## CARMIL1, Capping protein regulator and myosin 1 linker 1, Chlorocebus sabaeus

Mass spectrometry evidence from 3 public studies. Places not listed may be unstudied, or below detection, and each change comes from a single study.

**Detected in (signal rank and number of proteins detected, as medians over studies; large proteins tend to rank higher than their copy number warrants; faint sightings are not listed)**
• Vero E6 cells  rank 1900 of 4000 (1 study)
• Vero E6 cells (Chlorocebus sabaeus with Severe acute respiratory syndrome coronavirus 2)  rank 2100 of 4300 (2 studies, 1900 to 2300)
• COS-7 cells  rank 3700 of 7900 (1 study)